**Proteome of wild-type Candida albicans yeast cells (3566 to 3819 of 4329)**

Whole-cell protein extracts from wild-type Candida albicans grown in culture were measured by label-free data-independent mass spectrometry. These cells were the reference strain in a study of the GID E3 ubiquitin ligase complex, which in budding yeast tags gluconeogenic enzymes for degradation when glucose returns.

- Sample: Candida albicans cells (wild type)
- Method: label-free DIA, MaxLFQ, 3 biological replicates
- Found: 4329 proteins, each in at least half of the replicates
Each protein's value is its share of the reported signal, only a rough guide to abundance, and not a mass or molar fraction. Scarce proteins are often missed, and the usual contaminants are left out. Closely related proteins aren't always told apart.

Phosphatidylglycerophosphatase (CAALFM_C601340CA): 7.2 ppm; Rgd1p (RGD1): 7.2 ppm; SCF ubiquitin ligase complex subunit (GRR1): 7.2 ppm; FAS1 domain-containing protein (CAALFM_C700260CA): 7.2 ppm; Alkaline phosphatase (CAALFM_C108780WA): 7.2 ppm; Glutathione hydrolase (CIS2): 7.2 ppm; Rhd2p (RHD2): 7.2 ppm; Nuclear cap-binding protein subunit 2 (CAALFM_C104790WA): 7.1 ppm; Acetyltransferase (CAALFM_C306490WA): 7.1 ppm; Mitochondrial distribution and morphology protein 35 (CAALFM_C401140CA): 7.1 ppm; Kinase (KCS1): 7.1 ppm.
Uncharacterized protein (CAALFM_C107260CA): 7.1 ppm, seen in 2 of 3; Peptide chain release factor 1, mitochondrial (CAALFM_C403750CA): 7.1 ppm; Uncharacterized protein (CAALFM_C601950CA): 7 ppm; Mediator of RNA polymerase II transcription subunit 11 (MED11): 7 ppm; Vps51p (VPS51): 7 ppm; Esc4p (ESC4): 7 ppm; U4/U6-U5 snRNP complex subunit (PRP3): 7 ppm; Mitochondrial glycine transporter (CAALFM_CR04920WA): 7 ppm; Origin recognition complex subunit 5 (ORC5): 7 ppm; Protein MSS2, mitochondrial (MSS2): 7 ppm; RING-type E3 ubiquitin transferase (CAALFM_C400320CA): 7 ppm.
Anaphase-promoting complex subunit 4 (CAALFM_C500060CA): 7 ppm; t-SNARE coiled-coil homology domain-containing protein (CAALFM_C209680WA): 6.9 ppm; Autophagy-related protein 11 (ATG11): 6.9 ppm; RNA helicase (CAALFM_CR02590CA): 6.9 ppm; arginyltransferase (CAALFM_C200230WA): 6.9 ppm; Triglyceride lipase (CAALFM_C103430WA): 6.9 ppm; DNA repair protein RAD5 (RAD5): 6.9 ppm; Arrestin-like N-terminal domain-containing protein (CAALFM_C702630WA): 6.9 ppm; AN1-type domain-containing protein (CAALFM_C103990WA): 6.9 ppm; Uncharacterized protein (CAALFM_CR05760CA): 6.8 ppm; cyanamide hydratase (CAALFM_C201450CA): 6.8 ppm.
Uncharacterized protein (CAALFM_C107010WA): 6.8 ppm; HIT-type domain-containing protein (CAALFM_C207040WA): 6.8 ppm; Ribonuclease P/MRP protein subunit POP5 (CAALFM_C302840WA): 6.8 ppm; Uncharacterized protein (CAALFM_C602280WA): 6.8 ppm; Uncharacterized protein (CAALFM_C601210WA): 6.7 ppm; Anaphase promoting complex subunit (CDC23): 6.7 ppm; Vacuolar protein sorting-associated protein 41 (VPS41): 6.7 ppm; Phosphatidylserine decarboxylase proenzyme 2 (PSD2): 6.7 ppm; DUF218 domain-containing protein (CAALFM_C105100WA): 6.7 ppm; Uncharacterized protein (CAALFM_C404350WA): 6.7 ppm; Uncharacterized protein (CAALFM_C600680CA): 6.7 ppm.
Telomere length regulation protein conserved domain-containing protein (CAALFM_C700210CA): 6.7 ppm; 4-aminobutyrate aminotransferase (UGA11): 6.7 ppm; RGS domain-containing protein (CAALFM_C109320CA): 6.7 ppm; Mid1p (MID1): 6.7 ppm; Mg(2+) transporter (MNR2): 6.7 ppm; Uncharacterized protein (CAALFM_C112830CA): 6.7 ppm; GPI-anchor transamidase subunit (CAALFM_C500040CA): 6.6 ppm; Transcription activator GCR1-like domain-containing protein (CAALFM_C404010WA): 6.6 ppm; pyridoxal kinase (CAALFM_C601750CA): 6.6 ppm; Crossover junction endonuclease MUS81 (MUS81): 6.6 ppm; Sulfiredoxin (CAALFM_C205060CA): 6.6 ppm.
Kinetochore-associated protein (NNF1): 6.6 ppm; Set6p (SET6): 6.6 ppm; LCCL domain-containing protein (CAALFM_C203150CA): 6.6 ppm; RRM domain-containing protein (CAALFM_C305940CA): 6.6 ppm; Metal-binding activator 1 (MAC1): 6.6 ppm; DNA replication ATP-dependent helicase/nuclease DNA2 (DNA2): 6.6 ppm; Amino acid permease/ SLC12A domain-containing protein (GNP2): 6.6 ppm; Uncharacterized protein (CAALFM_C203170WA): 6.5 ppm; Enoyl-CoA hydratase (CAALFM_C306730WA): 6.5 ppm; Cysteine dioxygenase CDG1 (CDG1): 6.5 ppm, seen in 2 of 3; Histone H3-like centromeric protein CSE4 (CSE4): 6.5 ppm.
Altered inheritance of mitochondria protein 21 (AIM21): 6.5 ppm; Urea amidolyase (DUR1:2): 6.4 ppm; Dolichyl pyrophosphate Glc1Man9GlcNAc2 alpha-1,3-glucosyltransferase (ALG8): 6.4 ppm; Mitochondrial fission 1 protein (FIS1): 6.4 ppm; Delta(14)-sterol reductase ERG24 (ERG24): 6.4 ppm; Dcg1p (DCG1): 6.4 ppm; NADP-dependent oxidoreductase domain-containing protein (CAALFM_C114430CA): 6.4 ppm; Pre-mRNA-splicing factor ISY1 (ISY1): 6.4 ppm; Transcription factor IIIA (PZF1): 6.4 ppm; Tlg2p (TLG2): 6.4 ppm; EngB-type G domain-containing protein (CAALFM_C111560CA): 6.4 ppm.
RRN6 beta-propeller domain-containing protein (CAALFM_C406090CA): 6.4 ppm, seen in 2 of 3; Nce4p (NCE4): 6.4 ppm; Mitochondrial thiamine pyrophosphate carrier 1 (YMC2): 6.3 ppm; Uncharacterized protein (CAALFM_CR00880WA): 6.3 ppm; Transcription factor TFIIIC subunit (CAALFM_C110920WA): 6.3 ppm; non-specific serine/threonine protein kinase (PKH3): 6.3 ppm; nicotinamidase (PNC1): 6.3 ppm; Beta-mannosyltransferase 3 (BMT3): 6.3 ppm; Transcriptional regulator NRG1 (NRG1): 6.2 ppm; AB hydrolase-1 domain-containing protein (CAALFM_C208390WA): 6.2 ppm; Transcription factor CPH1 (CPH1): 6.2 ppm.
Goa1p (GOA1): 6.2 ppm; Geranylgeranyl transferase type-1 subunit beta (CDC43): 6.2 ppm; Phosphoinositide phospholipase C (PLC1): 6.2 ppm; Uncharacterized protein (CAALFM_C405620CA): 6.1 ppm; C2 NT-type domain-containing protein (CAALFM_C702530CA): 6.1 ppm; SGF29 C-terminal domain-containing protein (CAALFM_C700450CA): 6.1 ppm; Gsg1p (GSG1): 6.1 ppm; Protein FMP32, mitochondrial (CAALFM_C102500WA): 6.1 ppm; U4/U6-U5 snRNP complex subunit (CAALFM_C202300WA): 6.1 ppm; Uncharacterized protein (CAALFM_C504310WA): 6.1 ppm; Fluoride export protein 1 (FEX1): 6.1 ppm.
Mediator of RNA polymerase II transcription subunit 13 (SSN2): 6.1 ppm; Mitogen-activated protein kinase kinase kinase (BCK1): 6.1 ppm; Tsc2p (TSC2): 6.1 ppm; INO80 complex subunit B-like conserved region domain-containing protein (CAALFM_C208720WA): 6.1 ppm; Trifunctional hydroxymethylpyrimidine kinase/phosphomethylpyrimidine kinase/thiaminase (THI20): 6.1 ppm; Histone H2A.Z-specific chaperone CHZ1 (CHZ1): 6.1 ppm; DNA 3'-5' helicase (CAALFM_C305010CA): 6.1 ppm; Damage-regulated import facilitator 1 (CAALFM_C400170WA): 6.1 ppm; Tpo5p (TPO5): 6 ppm; Cap4p (CAP4): 6 ppm; RNA exonuclease 3 (REX3): 6 ppm.
UBR-type domain-containing protein (CAALFM_CR04350CA): 6 ppm; Faa2-3p (FAA2-3): 6 ppm; Uncharacterized protein (AEP3): 6 ppm; Uncharacterized protein (CAALFM_C108900WA): 6 ppm; Transcription factor TFIIIC subunit (TFC4): 6 ppm; Uncharacterized protein (CAALFM_C405360CA): 6 ppm; E3 ubiquitin-protein ligase (CAALFM_C402960WA): 6 ppm; Uncharacterized protein (CAALFM_C501420WA): 6 ppm; Uncharacterized protein (CAALFM_C303210WA): 6 ppm; Uncharacterized protein (CAALFM_CR07310WA): 5.9 ppm; RBR-type E3 ubiquitin transferase (CAALFM_C114170WA): 5.9 ppm.
Ecm22p (ECM22): 5.9 ppm; Ulp1p (ULP1): 5.9 ppm; Dol-P-Glc:Glc(2)Man(9)GlcNAc(2)-PP-Dol alpha-1,2-glucosyltransferase (DIE2): 5.9 ppm; Uncharacterized protein (CAALFM_CR08520CA): 5.9 ppm; Protein AFG1 (CAALFM_C406430CA): 5.9 ppm; Uncharacterized protein (CAALFM_CR06430WA): 5.9 ppm; Uncharacterized protein (CAALFM_CR05750WA): 5.9 ppm; Uncharacterized protein (COE2): 5.9 ppm; Transcription factor TFIIIC subunit (CAALFM_C404510WA): 5.8 ppm; ornithine carbamoyltransferase (ARG3): 5.8 ppm; Endosomal/vacuolar adapter protein YPT35 (YPT35): 5.8 ppm.
Sorting nexin-3 (SNX3): 5.8 ppm; Serine/threonine-protein phosphatase 4 regulatory subunit 3 (PSY2): 5.8 ppm; Heat shock transcription factor (CTA8): 5.8 ppm; Msb1p (MSB1): 5.8 ppm; Genetic interactor of prohibitin 5, mitochondrial (CAALFM_C500050WA): 5.8 ppm; mitogen-activated protein kinase kinase (MKK2): 5.8 ppm; Autophagy-related protein 18 (ATG18): 5.8 ppm; DASH complex subunit ASK1 (ASK1): 5.8 ppm; CASTOR ACT domain-containing protein (CAALFM_C406670WA): 5.8 ppm; RRM domain-containing protein (NAM8): 5.7 ppm; Enhancer of mRNA-decapping protein 1 (EDC1): 5.7 ppm.
Protein IBD2 (CAALFM_C107130CA): 5.7 ppm; tRNA dimethylallyltransferase (CAALFM_C109390WA): 5.7 ppm; Uncharacterized protein (CAALFM_C210630WA): 5.7 ppm; Mitochondrial thiamine pyrophosphate carrier 1 (CAALFM_CR02940CA): 5.7 ppm; DNA-binding SCF ubiquitin ligase subunit (CAALFM_C300380CA): 5.7 ppm; Protein HIR1 (HIR1): 5.7 ppm; Cyk3p (CYK3): 5.7 ppm; Formate/nitrite transporter (CAALFM_C601780CA): 5.7 ppm, seen in 2 of 3; Kinetochore protein Sos7 coiled-coil domain-containing protein (CAALFM_CR06920WA): 5.7 ppm, seen in 2 of 3; Rad10p (RAD10): 5.7 ppm, seen in 2 of 3; Transcription factor TFIIIC subunit (CAALFM_C401910WA): 5.7 ppm.
Autophagy-related protein 25 (CAALFM_C206280CA): 5.7 ppm; Zinc-coordinating transcription factor (SFP1): 5.7 ppm; Checkpoint protein (MEC3): 5.6 ppm; Oxidative stress response two-component system protein SSK1 (SSK1): 5.6 ppm; Class II aldolase/adducin N-terminal domain-containing protein (CAALFM_C503670CA): 5.6 ppm; Hydrolase (CAALFM_C202820CA): 5.6 ppm; Transcription factor IRO1 (IRO1): 5.6 ppm; Seh1p (SEH1): 5.6 ppm; Uncharacterized protein (CAALFM_C603220WA): 5.6 ppm, seen in 2 of 3; RNA exonuclease (CAALFM_C602580WA): 5.6 ppm; Tyrosine-protein phosphatase domain-containing protein (CAALFM_C109610WA): 5.6 ppm.
Mak32p (MAK32): 5.6 ppm; DNA repair protein RAD4 (RAD4): 5.6 ppm; Rgp1p (CAALFM_C203340WA): 5.6 ppm; SAGA complex subunit Spt7 (SPT7): 5.5 ppm; Uncharacterized protein (CAALFM_CR06930WA): 5.5 ppm; Centrosomin N-terminal motif 1 domain-containing protein (CAALFM_C407080CA): 5.5 ppm; Glucoamylase 1 (GCA2): 5.5 ppm; Histone deacetylase (HOS3): 5.5 ppm; YJU2: 5.5 ppm; Glutamyl-tRNA(Gln) amidotransferase subunit A, mitochondrial (HER2): 5.5 ppm; Mitochondrial inner membrane magnesium transporter LPE10 (LPE10): 5.5 ppm.
Mediator of RNA polymerase II transcription subunit 12 (SRB8): 5.5 ppm; DASH complex subunit SPC34 (SPC34): 5.5 ppm; Peroxisome assembly protein 12 (PEX12): 5.5 ppm; NADH-ubiquinone oxidoreductase chain 2 (NAD2): 5.5 ppm; Rhomboid-type serine protease 2 (RBD2): 5.5 ppm; Spt23p (SPT23): 5.5 ppm; Octanoyltransferase (CAALFM_C103180WA): 5.4 ppm; NADP-dependent oxidoreductase domain-containing protein (IFD1): 5.4 ppm; diacylglycerol O-acyltransferase (CAALFM_C303760WA): 5.4 ppm; rRNA methyltransferase 2, mitochondrial (CAALFM_C602250WA): 5.4 ppm; Ubiquitin-ubiquitin ligase (CAALFM_C401560CA): 5.4 ppm.
allantoicase (CAALFM_C200630CA): 5.4 ppm; Bur2p (BUR2): 5.4 ppm; BOD1/SHG1 domain-containing protein (CAALFM_C106030CA): 5.4 ppm; Gfd2/YDR514C-like C-terminal domain-containing protein (CAALFM_C700200WA): 5.4 ppm; DNA polymerase gamma (CAALFM_C601550CA): 5.4 ppm; Protein transport protein SFT2 (CAALFM_C501880CA): 5.4 ppm; Amidase (CAALFM_C203700WA): 5.3 ppm; Gfd2/YDR514C-like C-terminal domain-containing protein (CAALFM_C700220WA): 5.3 ppm; Lysophospholipase (PLB5): 5.3 ppm; Std1p (STD1): 5.3 ppm; Phosphomutase (CAALFM_C108240CA): 5.3 ppm.
Ifd3p (IFD3): 5.3 ppm; Protein ECM5 (CAALFM_C105750CA): 5.3 ppm; Glucosamine-6-phosphate isomerase (NAG1): 5.2 ppm; Mitotic regulator (LTE1): 5.2 ppm; CNH domain-containing protein (VAM6): 5.2 ppm; N-glycosylation protein EOS1 (CAALFM_CR08470WA): 5.2 ppm; Calcium permeable stress-gated cation channel 1 (CAALFM_C106270WA): 5.2 ppm; Serine/threonine-protein phosphatase (PPH3): 5.2 ppm; Kinesin motor domain-containing protein (CAALFM_C102100WA): 5.1 ppm; Tyrosine/serine/threonine protein phosphatase (CAALFM_C700840CA): 5.1 ppm; U2 snRNP complex subunit (BUD31): 5.1 ppm.
Mpt5p (MPT5): 5.1 ppm; Uncharacterized protein (CAALFM_C102940CA): 5.1 ppm; Potassium channel tetramerisation-type BTB domain-containing protein (CAALFM_C402520CA): 5.1 ppm; Aqy1p (AQY1): 5.1 ppm; Anaphase promoting complex subunit (CDC27): 5.1 ppm; CBM21 domain-containing protein (GAC1): 5.1 ppm; Bis(5'-adenosyl)-triphosphatase (HNT2): 5.1 ppm; Ras GTPase-activating-like protein IQG1 (IQG1): 5.1 ppm; Crossover junction endodeoxyribonuclease (CAALFM_CR05010WA): 5.1 ppm; Fgr47p (FGR47): 5 ppm; Fumarylacetoacetase-like C-terminal domain-containing protein (CAALFM_C207980WA): 5 ppm.
HIG1 domain-containing protein (CAALFM_C301540WA): 5 ppm, seen in 2 of 3; Autophagy-related protein 3 (ATG3): 5 ppm; Uncharacterized protein (CAALFM_CR03700CA): 5 ppm; Transcriptional regulatory protein RXT2 N-terminal domain-containing protein (CAALFM_C401780CA): 5 ppm; Iron-sulfur assembly protein 1 (ISA1): 5 ppm; Transmembrane 9 superfamily member (CAALFM_CR01260WA): 5 ppm; Very-long-chain (3R)-3-hydroxyacyl-CoA dehydratase (CAALFM_C703040WA): 5 ppm; Uncharacterized protein (CAALFM_C701230CA): 5 ppm; Bni4p (BNI4): 5 ppm; Globin domain-containing protein (CAALFM_C103870CA): 4.9 ppm; Transcription factor MBP1 (MBP1): 4.9 ppm.
Topoisomerase I damage affected protein 11 (CAALFM_C401960CA): 4.9 ppm; S-adenosylmethionine-dependent methyltransferase (CAALFM_C202960CA): 4.9 ppm; 2-deoxy-D-gluconate 3-dehydrogenase (CAALFM_C603880WA): 4.9 ppm; Uncharacterized protein (CAALFM_CR10530WA): 4.9 ppm; Transcriptional regulatory protein SEF1 (SEF1): 4.9 ppm; Grf10p (GRF10): 4.9 ppm, seen in 2 of 3; 1-(5-phosphoribosyl)-5-[(5-phosphoribosylamino)methylideneamino] imidazole-4-carboxamide isomerase (CAALFM_C405640CA): 4.9 ppm; Uncharacterized protein (CAALFM_C205400WA): 4.9 ppm; protein-serine/threonine phosphatase (PTC4): 4.9 ppm; Syg1p (SYG1): 4.9 ppm; Ste50p (STE50): 4.9 ppm.
Triacylglycerol lipase (CAALFM_C104640WA): 4.9 ppm; Pcl7p (PCL7): 4.9 ppm; Autophagy-related protein 8 (ATG8): 4.8 ppm; Vacuolar ATPase assembly protein VMA22 (VMA22): 4.8 ppm; Mitochondrial inner membrane magnesium transporter MRS2 (MRS2): 4.8 ppm; Cdc13p (CDC13): 4.8 ppm; Ubiquitin carboxyl-terminal hydrolase (UBP8): 4.8 ppm; Mub1p (MUB1): 4.8 ppm; Uncharacterized protein (CAALFM_C112950WA): 4.8 ppm; Vacuolar membrane-associated protein IML1 (IML1): 4.8 ppm; Uncharacterized protein (CAALFM_C101460WA): 4.8 ppm.
Bicarbonate transporter-like transmembrane domain-containing protein (CAALFM_C406370CA): 4.8 ppm.